# BT_0169 (Putative endonuclease/exonuclease/phosphatase) in Bacteroides thetaiotaomicron

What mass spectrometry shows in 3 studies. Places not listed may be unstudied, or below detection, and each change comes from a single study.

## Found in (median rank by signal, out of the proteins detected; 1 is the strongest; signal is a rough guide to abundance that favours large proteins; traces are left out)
- cultured cells: #1100 of 2000 (2 studies, 960 to 1300)

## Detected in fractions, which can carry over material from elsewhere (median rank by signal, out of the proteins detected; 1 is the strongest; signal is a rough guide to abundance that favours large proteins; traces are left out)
- cultured cells, membranes: #730 of 3200 (1 study)

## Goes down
- BT1221 (G6PDH) deletion vs wild type, in whole cells of Bacteroides thetaiotaomicron VPI-5482: 2.3-fold (n=6)